**SMYD3 (Histone-lysine N-methyltransferase SMYD3), Homo sapiens (entries 1 to 181 of 362)**

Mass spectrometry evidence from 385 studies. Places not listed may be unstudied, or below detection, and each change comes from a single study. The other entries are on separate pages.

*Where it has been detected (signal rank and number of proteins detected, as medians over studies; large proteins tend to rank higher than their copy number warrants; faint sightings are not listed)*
- iPSC-derived midbrain progenitor cells [#670 of 6700 (1 study)]
- OECM-1 cells [#710 of 6700 (1 study)]
- medulloblastoma tumor [#2000 of 8300 (1 study)]
- mesangial cells [#2000 of 6800 (1 study)]
- Ewing sarcoma xenograft tumors (Homo sapiens with Mus musculus) [#1800 of 5600 (1 study)]
- PC-3 cells [#2100 of 6900 (7 studies, 1800 to 4900)]
- iPSC-derived cortical neurons [#1800 of 4600 (1 study)]
- soleus muscle [#2100 of 5800 (1 study)]
- telencephalic organoids [#2200 of 5900 (1 study)]
- Jurkat cells [#2400 of 6500 (13 studies, middle half 2000 to 2700)]
- A673 cells [#2300 of 6300 (1 study)]
- HMy2.C1R cells [#2600 of 7700 (1 study)]
- TIG-3 cells [#2500 of 6700 (1 study)]
- VL-17A cells [#2300 of 6100 (1 study)]
- cultured cancer cells [#2800 of 8300 (1 study)]
- KCNR cells [#2800 of 8700 (1 study)]
- IMR-90 cells [#2600 of 7500 (1 study)]
- SK-N-BE(2) cells [#2500 of 6600 (2 studies, 2200 to 2800)]
- HEL cells [#2300 of 5500 (1 study)]
- platelets [#1900 of 3500 (3 studies, 990 to 1900)]
- cortical organoids [#2000 of 4100 (2 studies, 2000 to 2100)]
- iPSC-derived neurons [#2800 of 7500 (4 studies, 1900 to 5000)]
- substantia nigra [#2300 of 5000 (2 studies, 2100 to 2400)]
- MOLT-4 cells [#2500 of 6100 (1 study)]
- MO3.13 cells [#1800 of 3200 (1 study)]
- LS180 cells [#3400 of 11000 (1 study)]
- medulloblastoma [#2900 of 7700 (2 studies, 2000 to 3800)]
- NALM-6 cells [#3000 of 8100 (1 study)]
- brain [#2700 of 6300 (1 study)]
- MOLM-13 cells [#2700 of 6600 (2 studies, 1500 to 4000)]
- lymphoma cell lines [#3300 of 9100 (1 study)]
- brainstem organoids [#1900 of 3000 (1 study)]
- prostate cancer organoids [#2900 of 7100 (1 study)]
- MDA-MB-415 cells [#2200 of 4000 (1 study)]
- brain endothelial cells [#3200 of 8500 (1 study)]
- cardiac organoids [#2900 of 6600 (1 study)]
- VCaP cells [#2800 of 6300 (2 studies, 2600 to 3000)]
- JeKo-1 cells [#2700 of 5500 (1 study)]
- THP-1 cells (Homo sapiens with Semliki Forest virus) [#2500 of 4900 (1 study)]
- iPSC-derived neuronal cells [#3100 of 7600 (1 study)]
- IGROV1 cells [#2600 of 5200 (1 study)]
- mammary epithelial and breast cancer cell lines [#2400 of 4300 (1 study)]
- cerebral organoids [#3000 of 6800 (5 studies, 2700 to 3900)]
- UM-UC-3 cells [#2600 of 5200 (1 study)]
- NCI-H660 cells [#3600 of 9500 (1 study)]
- blood platelets [#2400 of 4100 (1 study)]
- MAST109 cells [#3400 of 8700 (1 study)]
- kidney endothelial cells [#3400 of 8500 (1 study)]
- blood outgrowth endothelial cells [#3400 of 8300 (1 study)]
- umbilical vein endothelial cells [#3000 of 6500 (1 study)]
- neural progenitor cells [#3200 of 7300 (3 studies, 3000 to 3200)]
- LM2 cells [#3200 of 7400 (1 study)]
- aortic endothelial cells [#3500 of 8600 (1 study)]
- H441 cells [#3300 of 7700 (2 studies, 2700 to 3900)]
- hESC-derived organoids [#3200 of 7200 (1 study)]
- MEL202 R625G-DEG cells [#3400 of 7900 (1 study)]
- temporal cortex [#2800 of 5300 (1 study)]
- brain organoids (Homo sapiens with Oropouche virus) [#2700 of 5200 (1 study)]
- TT cells [#3400 of 8100 (1 study)]
- iPSC-derived midbrain dopaminergic neurons [#3100 of 6800 (2 studies, 2900 to 3400)]
- LNCaP cells [#3100 of 6400 (4 studies, 2900 to 3500)]
- A2780 cells [#3300 of 7300 (3 studies, 3300 to 3700)]
- KARPAS-45 cells [#2200 of 3400 (1 study)]
- iPSC-derived cardiomyocytes [#3600 of 8500 (2 studies, 3300 to 3900)]
- lung endothelial cells [#3600 of 8500 (1 study)]
- SK-N-BE(2) cells (Homo sapiens with Human alphaherpesvirus 3) [#2900 of 5600 (1 study)]
- CA1 region of hippocampus [#2900 of 5300 (1 study)]
- SNU-C5 cells (Homo sapiens with Escherichia coli) [#3700 of 9100 (1 study)]
- midbrain organoids [#3100 of 6300 (1 study)]
- D283 Med cells [#3800 of 9600 (1 study)]
- melanoma cells [#3400 of 7400 (1 study)]
- HAP1 cells [#3300 of 7100 (8 studies, middle half 3000 to 3400)]
- GP2d cells [#3200 of 6700 (1 study)]
- OVSAHO cells [#2800 of 5000 (1 study)]
- endothelial colony forming cells [#3600 of 8300 (1 study)]
- U2OS cells [#3700 of 8700 (3 studies, 2700 to 4500)]
- embryoid bodies [#3900 of 9500 (1 study)]
- neurons [#3000 of 5800 (1 study)]
- 22Rv1 cells [#3200 of 6300 (4 studies, 2600 to 3700)]
- Mast97 cells [#3800 of 8700 (1 study)]
- double-positive cells [#3100 of 5800 (1 study)]
- MIA PaCa-2 cells [#3200 of 6500 (6 studies, 630 to 4700)]
- SNU-C5 cells [#3600 of 8000 (1 study)]
- MDA-MB-231-LM2 cells [#3000 of 5600 (1 study)]
- fibroblasts (Homo sapiens with human cytomegalovirus) [#3300 of 6600 (1 study)]
- AML cells [#3300 of 6600 (1 study)]
- NCI-H292 cells [#3200 of 6000 (1 study)]
- MCF10A cells [#3500 of 7300 (4 studies, 3100 to 3800)]
- THP-1 cells [#3100 of 5500 (2 studies, 2500 to 3600)]
- hTERT RPE-1 cells [#3700 of 7800 (2 studies, 3400 to 3900)]
- DU145 cells [#3300 of 6200 (2 studies, 2700 to 3900)]
- liver endothelial cells [#3800 of 8400 (1 study)]
- ES-2 cells [#2900 of 4800 (1 study)]
- DLD-1 cells [#3900 of 8900 (3 studies, 3100 to 5300)]
- OPM-2 cells [#3800 of 8100 (1 study)]
- MFM223 and MDA-MB-231 cells [#3500 of 6900 (1 study)]
- K562 cells [#3500 of 6900 (16 studies, middle half 3100 to 4200)]
- prostate cancer cells [#4100 of 9600 (1 study)]
- cardiac endothelial cells [#3800 of 8400 (1 study)]
- hippocampus [#3000 of 5000 (2 studies, 2700 to 3200)]
- T47D cells [#2900 of 4800 (2 studies, 2300 to 3600)]
- SH-SY5Y cells [#3800 of 8000 (10 studies, middle half 3400 to 4200)]
- HepG2 cells [#3900 of 8200 (6 studies, 1600 to 4800)]
- HD-MB03 cells [#2800 of 4300 (2 studies, 2300 to 3300)]
- prefrontal cortex [#3900 of 8500 (1 study)]
- OVCAR-8 cells [#3400 of 6300 (2 studies, 3000 to 3800)]
- cerebral cortex [#3200 of 5500 (2 studies, 2900 to 3500)]
- BT-549 cells [#3400 of 6100 (2 studies, 3300 to 3400)]
- T24 cells [#3800 of 7700 (2 studies, 3700 to 3900)]
- bone marrow mesenchymal stem cells [#3600 of 7100 (1 study)]
- white matter [#3600 of 6900 (1 study)]
- HEK293T cells [#3700 of 7200 (11 studies, middle half 3400 to 4300)]
- MDA-MB-231 cells [#3300 of 5900 (15 studies, middle half 3000 to 3800)]
- HL-60 cells [#3200 of 5400 (3 studies, 2200 to 3900)]
- iPSC-derived macrophages [#4200 of 9100 (1 study)]
- A549 cells [#3900 of 7900 (11 studies, middle half 3700 to 4700)]
- KM12SM cells [#3600 of 6700 (1 study)]
- BT-20 cells [#3400 of 6000 (2 studies, 2000 to 4800)]
- SW480 cells [#3900 of 7900 (5 studies, 3500 to 5500)]
- induced neurons [#3800 of 7600 (3 studies, 2200 to 5000)]
- Panc 10.05 cells [#3300 of 5500 (1 study)]
- Kasumi-1 cells [#3200 of 5200 (2 studies, 2500 to 3800)]
- entorhinal cortex [#3100 of 4800 (1 study)]
- U1 cells (Homo sapiens with Human immunodeficiency virus 1) [#3600 of 6400 (1 study)]
- dentate gyrus [#3100 of 4900 (1 study)]
- SUM159PT cells [#3300 of 5500 (1 study)]
- ovarian clear cell carcinoma cells [#3500 of 6100 (1 study)]
- myotubes [#3100 of 4800 (1 study)]
- Ramos cells [#3600 of 6600 (3 studies, 2700 to 4100)]
- HMC3 cells [#4000 of 8100 (2 studies, 3900 to 4200)]
- EA.hy926 cells [#4000 of 7900 (2 studies, 2600 to 5400)]
- HUVEC [#4200 of 8500 (3 studies, 3500 to 4600)]
- retinal pigment epithelium [#3800 of 7100 (1 study)]
- OCI-Ly1 cells [#4000 of 7900 (1 study)]
- T-ALL cells [#3900 of 7500 (1 study)]
- TEX cells [#3700 of 6800 (1 study)]
- osteosarcoma cells [#3800 of 7100 (1 study)]
- EBC-1 cells [#3800 of 7100 (1 study)]
- renal proximal tubular epithelial cells (Homo sapiens with BK polyomavirus) [#4000 of 7500 (1 study)]
- KM12C cells [#3800 of 6800 (1 study)]
- renal proximal tubular epithelial cells [#4000 of 7500 (1 study)]
- mobilized peripheral blood CD34+ cells [#4200 of 8300 (1 study)]
- BT-474 cells [#3600 of 6100 (3 studies, 3600 to 4200)]
- 1321N1 cells [#4800 of 11000 (1 study)]
- MCF-7 cells [#3900 of 7000 (10 studies, middle half 3700 to 4400)]
- PNT1A cells [#3400 of 5300 (1 study)]
- giant cell tumor of bone cells [#3900 of 7000 (1 study)]
- AML blasts [#3600 of 5800 (2 studies, 3100 to 4100)]
- PSN1 cells [#4400 of 8900 (1 study)]
- SK-N-BE(2)-C cells [#3200 of 4700 (1 study)]
- osteoblasts [#4000 of 7100 (1 study)]
- KURAMOCHI cells [#3400 of 5100 (1 study)]
- SK-OV-3 cells [#3300 of 4800 (1 study)]
- SW620 cells [#3900 of 6800 (3 studies, 3600 to 4100)]
- ARPE-19 cells [#3900 of 6600 (2 studies, 3400 to 4300)]
- HCT116 cells [#4000 of 7000 (12 studies, middle half 3200 to 4200)]
- pancreatic islets [#4000 of 6900 (1 study)]
- MV4-11 cells [#4400 of 8400 (2 studies, 4100 to 4700)]
- KBM-7 cells [#4200 of 7500 (1 study)]
- colon organoids [#4200 of 7500 (1 study)]
- HFFF-TERT fibroblasts (Homo sapiens with Human betaherpesvirus 5) [#4300 of 7800 (1 study)]
- MM.1S cells [#3600 of 5400 (1 study)]
- U-937 cells [#3800 of 6100 (4 studies, 2800 to 4500)]
- iPSC-derived neural cells [#4500 of 8300 (1 study)]
- HT-29 cells [#4700 of 9100 (3 studies, 4700 to 4800)]
- fibroblasts [#4100 of 7000 (2 studies, 3900 to 4400)]
- pancreas [#3900 of 6200 (1 study)]
- SK-MEL-147 cells [#4400 of 8000 (1 study)]
- lung adenocarcinoma cells [#4200 of 7100 (2 studies, 3000 to 5300)]
- OCI-AML2 cells [#3600 of 5200 (2 studies, 3000 to 4200)]
- Ewing sarcoma cells [#4200 of 7300 (1 study)]
- HCT-15 cells [#3600 of 5400 (1 study)]
- skin tumor [#4000 of 6500 (1 study)]
- HEK293 cells [#4400 of 7700 (14 studies, middle half 3700 to 5000)]
- patient-derived tumoroids [#4100 of 6600 (1 study)]
- iPSC-derived dopaminergic neurons [#4700 of 8800 (1 study)]
- lentoid bodies [#4700 of 8700 (1 study)]
- colon cancer cells [#3900 of 6100 (1 study)]
- glioblastoma [#4600 of 8300 (2 studies, 3800 to 5400)]
- KG-1 cells [#3900 of 6000 (1 study)]
- LPS141 cells [#4100 of 6600 (1 study)]